Single human RKO colorectal cancer cells: 20-minute fixation at intermediate fixative concentration (0.3) versus fresh cells

RKO cells, a human colorectal carcinoma line, were either fixed for 20 minutes at an intermediate fixative concentration (0.3, between the 0.1 and 1 also tested) or kept fresh. Individual cells were then isolated into a detergent and trypsin digestion mix and measured by label-free diaPASEF. The study tests whether fixation, used to preserve samples for transport, distorts the single-cell proteome.

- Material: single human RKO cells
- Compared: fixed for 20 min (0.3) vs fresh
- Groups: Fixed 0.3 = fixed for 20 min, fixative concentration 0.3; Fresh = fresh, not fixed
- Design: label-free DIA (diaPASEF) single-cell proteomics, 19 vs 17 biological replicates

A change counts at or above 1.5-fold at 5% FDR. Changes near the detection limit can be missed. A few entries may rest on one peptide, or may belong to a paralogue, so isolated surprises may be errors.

Of 2964 proteins compared, 3 were higher and 14 lower in “Fixed 0.3” than in “Fresh”.

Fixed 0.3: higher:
NCK2 (Cytoplasmic protein NCK2): 2.4-fold, 7/8 agree; HMGA2 (High mobility group protein HMGI-C): 1.7-fold, 17/19 agree; HPS5 (BLOC-2 complex member HPS5): 1.5-fold, 13/14 agree.

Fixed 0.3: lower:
PRRC1 (Protein PRRC1): 2.1-fold, 18/19 agree; ATP5MC1/ATP5MC3/ATP5MC2 (ATP synthase F(0) complex subunit C1, mitochondrial): 1.9-fold, 12/13 agree; GMPPB (Mannose-1-phosphate guanylyltransferase catalytic subunit beta): 1.8-fold, 6/6 agree; PDHA1 (Pyruvate dehydrogenase E1 component subunit alpha, somatic form, mitochondrial): 1.7-fold, 13/14 agree; PPP2R1B (Serine/threonine-protein phosphatase 2A 65 kDa regulatory subunit A beta isoform): 1.6-fold, 13/14 agree; DNAJC3 (DnaJ homolog subfamily C member 3): 1.6-fold, 11/11 agree; CDK17 (Cyclin-dependent kinase 17): 1.6-fold, 12/14 agree; GLO1 (Lactoylglutathione lyase): 1.6-fold, 15/16 agree; XPO7 (Exportin-7): 1.5-fold, 11/12 agree; SMPD4 (Sphingomyelin phosphodiesterase 4): 1.5-fold, 8/8 agree; MZT2A (Mitotic-spindle organizing protein 2A): 1.5-fold, 17/19 agree; ZC3HAV1L (Zinc finger CCCH-type antiviral protein 1-like): 1.5-fold, 4/4 agree; USP9X (Ubiquitin carboxyl-terminal hydrolase 9X): 1.5-fold, 13/15 agree; SRCIN1 (SRC kinase signaling inhibitor 1): 1.5-fold, 18/19 agree.

Most differences are small, at most about 2.4-fold, and most proteins affected are lower in fixed cells. These include metabolic enzymes such as PDHA1 and GLO1 and the mitochondrial ATP synthase c subunit. With single-cell input, many proteins rest on few peptides, so individual hits should be treated with caution.